**SPECC1L Cytospin-A, Homo sapiens [Q69YQ0] (entries 1 to 211 of 635)**

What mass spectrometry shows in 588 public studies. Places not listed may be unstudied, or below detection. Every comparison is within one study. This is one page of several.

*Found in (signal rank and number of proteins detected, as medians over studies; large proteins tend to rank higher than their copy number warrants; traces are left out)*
- MRC-5 cells (Homo sapiens with Simian adenovirus Y25 with Severe acute respiratory syndrome coronavirus 2); rank 540 of 5900 (1 study)
- fibroblasts (Homo sapiens with Murine respirovirus); rank 640 of 7300 (1 study)
- HFFF2 cells; rank 640 of 6700 (1 study)
- dermal microvascular endothelial cells; rank 660 of 6700 (2 studies, 570 to 740)
- 1BR3-hTERT cells; rank 690 of 7400 (1 study)
- valve interstitial cells; rank 740 of 7600 (1 study)
- kidney tubular epithelial cells; rank 870 of 9200 (1 study)
- Hs 578T cells; rank 680 of 5600 (2 studies, 540 to 820)
- iPSC-derived neural cells; rank 850 of 8300 (1 study)
- fibroblasts; rank 810 of 7300 (3 studies, 680 to 2200)
- iPSC-derived cortical neurons; rank 650 of 4600 (1 study)
- BT-20 cells; rank 870 of 8100 (1 study)
- osteoblasts; rank 830 of 7100 (1 study)
- LM2 cells; rank 850 of 7400 (1 study)
- C-28/I2 cells; rank 610 of 3800 (1 study)
- mesangial cells; rank 840 of 6800 (1 study)
- HFFF2 cells (Homo sapiens with Human betaherpesvirus 5); rank 840 of 6800 (1 study)
- K029A cells; rank 860 of 6600 (1 study)
- bone marrow mesenchymal stem cells; rank 830 of 5500 (2 studies, 620 to 1000)
- fibroblasts (Homo sapiens with Human betaherpesvirus 5); rank 930 of 6900 (1 study)
- embryoid bodies; rank 970 of 7200 (1 study)
- TIG-3 cells; rank 950 of 6700 (1 study)
- SW1990 cells; rank 1000 of 7000 (1 study)
- OCI-Ly1 cells; rank 1100 of 7900 (1 study)
- Hep3B2.1-7 cells; rank 990 of 6600 (1 study)
- MFM223 and MDA-MB-231 cells; rank 1100 of 6900 (1 study)
- HFFF-TERT fibroblasts (Homo sapiens with Human betaherpesvirus 5); rank 1100 of 7000 (2 studies, 890 to 1300)
- MRC-5 cells; rank 890 of 4700 (2 studies, 550 to 1200)
- giant cell tumor of bone cells; rank 1100 of 7000 (1 study)
- 1321N1 cells; rank 1400 of 11000 (1 study)
- HFFF-TERT fibroblasts; rank 1200 of 6900 (2 studies, 650 to 1700)
- JJN-3 cells; rank 1300 of 8400 (1 study)
- luminal progenitor cells; rank 1100 of 5800 (1 study)
- cultured breast cell line; rank 1200 of 6900 (1 study)
- HFFF-TERT fibroblasts (Homo sapiens with Vaccinia virus); rank 1200 of 6900 (2 studies, 700 to 1700)
- HMC3 cells; rank 1300 of 8100 (2 studies, 1100 to 1600)
- AC16 cells (Homo sapiens with Severe acute respiratory syndrome coronavirus 2); rank 970 of 4400 (1 study)
- iPSC-derived astrocytes (Homo sapiens with JC polyomavirus); rank 1300 of 7600 (1 study)
- lung microvascular endothelial cells; rank 1000 of 4600 (1 study)
- SNU-423 cells; rank 1200 of 6600 (1 study)
- renal proximal tubular epithelial cells; rank 1300 of 7500 (1 study)
- renal proximal tubular epithelial cells (Homo sapiens with BK polyomavirus); rank 1400 of 7500 (1 study)
- MEL202 R625G-DEG cells; rank 1400 of 7900 (1 study)
- osteosarcoma cells; rank 1300 of 7100 (1 study)
- fibroblasts (Homo sapiens with human cytomegalovirus); rank 1300 of 6600 (1 study)
- urothelial cells; rank 1400 of 7500 (1 study)
- glioblastoma cells; rank 1300 of 6800 (4 studies, 880 to 2100)
- urothelial cells (Homo sapiens with BK polyomavirus); rank 1400 of 7500 (1 study)
- cancer-associated fibroblasts; rank 1400 of 6700 (2 studies, 760 to 2000)
- HPAC cells; rank 1300 of 6100 (1 study)
- foreskin fibroblasts; rank 1200 of 4900 (2 studies, 750 to 1600)
- SK-MEL-28 cells; rank 1400 of 7000 (2 studies, 960 to 1900)
- SaOS-2 cells; rank 1400 of 7000 (1 study)
- hepatic stellate cells; rank 1400 of 6400 (1 study)
- metastatic pancreatic ductal adenocarcinoma tumor; rank 1500 of 7000 (1 study)
- iPSC-derived midbrain progenitor cells; rank 1400 of 6700 (1 study)
- iPSC-derived neuronal cells; rank 1600 of 7600 (1 study)
- HFF-1 cells (Homo sapiens with Human betaherpesvirus 5); rank 1300 of 5100 (1 study)
- IMR-32 cells; rank 1000 of 3200 (1 study)
- SK-N-SH cells (Homo sapiens with Severe acute respiratory syndrome coronavirus 2); rank 1200 of 4600 (1 study)
- A-498 cells; rank 1500 of 7400 (1 study)
- trophoblast stem cells; rank 1200 of 4400 (1 study)
- adrenal gland; rank 1500 of 6900 (2 studies, 620 to 2400)
- prostate; rank 500 of 720 (1 study)
- mesenchymal stem cells; rank 1500 of 6300 (3 studies, 470 to 1700)
- ARPE-19 cells; rank 1600 of 6600 (2 studies, 630 to 2500)
- GSC456 glioblastoma stem cells; rank 1600 of 7000 (1 study)
- HT-1080 cells; rank 1800 of 8500 (2 studies, 1700 to 1900)
- HaCaT cells (Homo sapiens with Human alphaherpesvirus 1); rank 1500 of 5800 (1 study)
- trophectoderm-like cells; rank 1900 of 8600 (1 study)
- NCI-H1568 cells; rank 1700 of 7200 (1 study)
- HLE-B3 cells; rank 1400 of 4600 (1 study)
- induced neurons; rank 1700 of 6700 (4 studies, 760 to 3200)
- dermal lymphatic endothelial cells; rank 1400 of 4600 (1 study)
- NCI-H929 cells; rank 2000 of 8500 (1 study)
- astrocytes (Homo sapiens with Severe acute respiratory syndrome coronavirus 2); rank 1600 of 5600 (1 study)
- RC-K8 cells; rank 2000 of 7800 (1 study)
- MCF7 and T47D cells; rank 1900 of 7400 (1 study)
- lentoid bodies; rank 2100 of 8700 (1 study)
- ERα-CALUX cells; rank 1500 of 4700 (1 study)
- cancer cell lines; rank 1900 of 6900 (2 studies, 1500 to 2200)
- bone marrow stromal stem cells; rank 1400 of 3700 (1 study)
- N/TERT-1 keratinocytes; rank 1900 of 6900 (1 study)
- testis; rank 1700 of 5700 (1 study)
- hTERT RPE-1 cells; rank 1900 of 7100 (3 studies, 850 to 2300)
- KBM-7 cells; rank 2000 of 7500 (1 study)
- bronchial epithelial cells (Homo sapiens with Severe acute respiratory syndrome coronavirus 2); rank 1700 of 5400 (1 study)
- bladder cancer cell lines; rank 1600 of 4900 (1 study)
- astrocytes (Homo sapiens with Human immunodeficiency virus 1 with Severe acute respiratory syndrome coronavirus 2); rank 1700 of 5600 (1 study)
- bronchial epithelial cells (Homo sapiens with Severe acute respiratory syndrome-related coronavirus); rank 1700 of 5400 (1 study)
- 293T cells; rank 2100 of 7600 (1 study)
- cholangiocytes; rank 2100 of 7500 (1 study)
- 293T cells (Homo sapiens with Severe acute respiratory syndrome coronavirus 2); rank 2100 of 7600 (1 study)
- embryonic stem cells; rank 2100 of 8000 (4 studies, 1300 to 3100)
- Mast97 cells; rank 2300 of 8700 (1 study)
- U-87 MG cells; rank 2200 of 7900 (2 studies, 1800 to 2600)
- ovarian clear cell carcinoma cells; rank 1900 of 6100 (1 study)
- SNU-C5 cells (Homo sapiens with Escherichia coli); rank 2300 of 9100 (1 study)
- dental pulp stem cells; rank 1600 of 4400 (1 study)
- head and neck squamous cell carcinoma tumor; rank 2400 of 9200 (1 study)
- synovial fibroblasts; rank 1900 of 6000 (1 study)
- A549-hACE2 cells (Homo sapiens with Severe acute respiratory syndrome coronavirus 2); rank 2000 of 6700 (1 study)
- olfactory neuroepithelial cells; rank 1400 of 2900 (1 study)
- astrocytes; rank 1900 of 5600 (1 study)
- THP-1 macrophages (Homo sapiens with Vaccinia virus); rank 2200 of 7200 (1 study)
- MAST109 cells; rank 2400 of 8700 (1 study)
- NB1 cells; rank 2300 of 8300 (2 studies, 860 to 3800)
- D283 Med cells; rank 2500 of 9600 (1 study)
- tumor; rank 2000 of 6200 (1 study)
- U2OS cells; rank 2100 of 6400 (15 studies, middle half 1700 to 3200)
- SNU-C5 cells; rank 2300 of 8000 (1 study)
- pancreatic neuroendocrine neoplasm; rank 2200 of 7000 (1 study)
- iPSC-derived neurons; rank 2100 of 6800 (6 studies, 1700 to 3100)
- COR-L24 cells; rank 2400 of 8500 (1 study)
- HK-2 cells (Homo sapiens with Severe acute respiratory syndrome coronavirus 2); rank 1700 of 4300 (1 study)
- bone marrow mesenchymal stromal cells; rank 1800 of 4800 (2 studies, 1700 to 2000)
- liver sinusoidal endothelial cells; rank 2200 of 6800 (1 study)
- A549-hACE2 cells; rank 2200 of 6700 (1 study)
- endothelial cells; rank 1700 of 4300 (1 study)
- Ishikawa cells; rank 2200 of 6800 (1 study)
- coronary artery endothelial cells; rank 1700 of 3900 (4 studies, 1100 to 2800)
- HFF-1 cells; rank 1800 of 4700 (4 studies, 1200 to 3500)
- LS180 cells; rank 2800 of 11000 (1 study)
- skin fibroblasts; rank 1900 of 4900 (4 studies, 350 to 3500)
- BT-549 cells; rank 2300 of 7000 (3 studies, 920 to 3300)
- MDA-MB-231-LM2 cells; rank 2000 of 5600 (1 study)
- iPSC-derived myoblasts; rank 2000 of 5700 (1 study)
- HaCaT cells; rank 2500 of 8400 (3 studies, 1600 to 5200)
- bronchial epithelial cells; rank 2000 of 5500 (1 study)
- A549-ACE2 cells (Homo sapiens with Severe acute respiratory syndrome-related coronavirus); rank 2100 of 5700 (1 study)
- iPSC-derived retinal pigment epithelium; rank 2400 of 7600 (1 study)
- blood outgrowth endothelial cells; rank 2600 of 8300 (1 study)
- aortic smooth muscle cells; rank 2000 of 5300 (1 study)
- A549 cells (Homo sapiens with Simian adenovirus Y25 with Severe acute respiratory syndrome coronavirus 2); rank 2200 of 6400 (1 study)
- cardiac fibroblasts; rank 1800 of 3900 (1 study)
- RPE1 cells; rank 1700 of 3800 (4 studies, 1200 to 2900)
- Huh7 cells (Homo sapiens with Severe acute respiratory syndrome coronavirus 2); rank 2200 of 5900 (2 studies, 2100 to 2300)
- MDA-MB-231 cells; rank 2300 of 6200 (17 studies, middle half 1800 to 3100)
- Calu-3 cells (Homo sapiens with Severe acute respiratory syndrome coronavirus 2); rank 2500 of 7400 (2 studies, 2000 to 3000)
- keratinocytes; rank 1900 of 4400 (2 studies, 1700 to 2100)
- SU.86.86 cells; rank 2600 of 7900 (1 study)
- dermal fibroblasts; rank 2200 of 5700 (8 studies, middle half 1800 to 2400)
- HFFF-TERT fibroblasts (Homo sapiens with human cytomegalovirus); rank 2200 of 5800 (1 study)
- iPSC-derived dopaminergic neurons; rank 2800 of 8800 (1 study)
- 451Lu cells; rank 1900 of 4000 (1 study)
- HUVEC; rank 2400 of 6500 (5 studies, 1200 to 3400)
- Huh7 cells; rank 2600 of 7600 (7 studies, 1500 to 3800)
- cardiac endothelial cells; rank 2800 of 8400 (1 study)
- umbilical vein endothelial cells; rank 2300 of 5900 (3 studies, 980 to 3100)
- MDA-MB-468 cells; rank 2500 of 6700 (3 studies, 2200 to 2600)
- Huh7 cells (Homo sapiens with MERS coronavirus); rank 2500 of 6900 (1 study)
- liver endothelial cells; rank 2800 of 8400 (1 study)
- neural stem cells; rank 2800 of 8400 (2 studies, 2700 to 2900)
- pluripotent stem cell-derived neurons; rank 1900 of 4100 (1 study)
- A549-ACE2 cells (Homo sapiens with Severe acute respiratory syndrome coronavirus 2); rank 2300 of 5700 (3 studies, 2100 to 2900)
- epidermis of skin equivalent; rank 1900 of 3700 (1 study)
- kidney endothelial cells; rank 2800 of 8500 (1 study)
- SEM cells; rank 2800 of 8100 (1 study)
- aortic endothelial cells; rank 2400 of 6100 (2 studies, 1800 to 3000)
- endothelial colony forming cells; rank 2800 of 8300 (1 study)
- podocytes; rank 1700 of 2900 (1 study)
- pericytes (Homo sapiens with Severe acute respiratory syndrome coronavirus 2); rank 2500 of 6500 (1 study)
- lung endothelial cells; rank 2900 of 8500 (1 study)
- KYSE-270 cells; rank 2800 of 8300 (1 study)
- DKFZ-BT66 cells; rank 2400 of 5700 (1 study)
- SK-BR-3 cells; rank 2400 of 5700 (2 studies, 1900 to 2800)
- BJ-5ta cells; rank 2500 of 6400 (1 study)
- OVCAR-8 cells; rank 2500 of 6300 (2 studies, 950 to 4000)
- pericytes (Homo sapiens with Human immunodeficiency virus 1 with Severe acute respiratory syndrome coronavirus 2); rank 2500 of 6500 (1 study)
- myoblasts (Homo sapiens with Zika virus); rank 1800 of 3300 (1 study)
- HEK293A cells; rank 2100 of 4400 (1 study)
- HAP1 cells; rank 2700 of 7200 (8 studies, middle half 1700 to 3300)
- MIA PaCa-2 cells; rank 2600 of 6800 (5 studies, 2400 to 4000)
- SNU-387 cells; rank 2500 of 6300 (2 studies, 1200 to 3800)
- A549 cells (Homo sapiens with Influenza A virus); rank 3000 of 8600 (3 studies, 2200 to 3000)
- HFF-1 cells (Homo sapiens with Monkeypox virus); rank 1800 of 3000 (1 study)
- KCNR cells; rank 3000 of 8700 (1 study)
- TT cells; rank 2900 of 8100 (1 study)
- NCI-H1975 cells; rank 2400 of 5500 (2 studies, 1800 to 3000)
- iPSC-derived endothelial cells; rank 2700 of 6700 (1 study)
- iPSC-derived astrocytes; rank 2700 of 6800 (4 studies, 2500 to 3100)
- myoblasts; rank 1900 of 3400 (1 study)
- SUM159PT cells; rank 2600 of 6000 (4 studies, 1600 to 3700)
- medulloblastoma tumor; rank 3000 of 8300 (1 study)
- SKOV3-IP1 cells; rank 2600 of 6300 (1 study)
- neurons; rank 2500 of 5800 (1 study)
- WM239A cells; rank 2800 of 7200 (1 study)
- brain endothelial cells; rank 3100 of 8500 (1 study)
- GAMG cells; rank 2800 of 7000 (2 studies, 2500 to 3100)
- BT-474 cells; rank 2600 of 5800 (4 studies, 1700 to 4700)
- Jurkat cells; rank 2900 of 7700 (3 studies, 2300 to 5300)
- OMM2.5 cells; rank 1900 of 3400 (1 study)
- stem cell-derived islets; rank 2300 of 4700 (1 study)
- HPNE cells; rank 2400 of 4900 (1 study)
- BeWo b30 cells; rank 2100 of 4000 (1 study)
- HFE145 cells; rank 1700 of 2400 (1 study)
- WM-266-4 cells; rank 1700 of 2500 (1 study)
- SW480 cells; rank 2800 of 6900 (7 studies, 2700 to 3200)
- TEX cells; rank 2800 of 6800 (1 study)
- RKO cells; rank 2900 of 7000 (5 studies, 1600 to 3400)
- esophagus; rank 2700 of 6000 (1 study)
- SH-SY5Y cells; rank 3100 of 8000 (10 studies, middle half 2200 to 3600)
- induced pluripotent stem cells; rank 3100 of 7800 (12 studies, middle half 2600 to 3700)
- monocyte-derived macrophages; rank 2800 of 6300 (2 studies, 2200 to 3300)
- naive pluripotent stem cells; rank 2300 of 4300 (1 study)
- double-positive cells; rank 2600 of 5800 (1 study)
- placental villi; rank 2000 of 3200 (1 study)
- OVCAR-3 cells; rank 3300 of 8700 (2 studies, 2100 to 4400)
- soleus muscle; rank 2700 of 5800 (1 study)
- pleura; rank 2600 of 5500 (1 study)
- iPSC-derived cardiac cells; rank 2900 of 6800 (1 study)